Pseudomonas aeruginosa PA2901 (DUF4398 domain-containing protein)

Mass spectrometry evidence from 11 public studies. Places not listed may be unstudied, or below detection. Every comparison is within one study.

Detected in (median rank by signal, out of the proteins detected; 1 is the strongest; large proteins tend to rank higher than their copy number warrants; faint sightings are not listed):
  cultured cells (Pseudomonas aeruginosa with Pseudomonas phage phiKZ) [#1500 of 3300 (1 study)]
  cultured cells [#1400 of 2800 (7 studies, 930 to 2000)]
  cultured cells (Pseudomonas aeruginosa with Pseudomonas phage WCHPA-P1) [#2200 of 3400 (1 study)]

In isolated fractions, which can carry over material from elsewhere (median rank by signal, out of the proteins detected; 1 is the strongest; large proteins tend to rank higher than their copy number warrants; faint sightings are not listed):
  cultured cells, membranes [#100 of 430 (1 study)]
  cultured cells, extracellular vesicles [#330 of 1500 (2 studies, 290 to 370)]

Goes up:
  carbenicillin (4 h) vs untreated 4 h control — Pseudomonas aeruginosa clinical isolate LESB58 grown in cation-adjusted Mueller-Hinton broth — 1.9-fold (n=4)
  10 µM D3 vs DMSO — Pseudomonas aeruginosa PAO1 cells — 1.6-fold (n=4)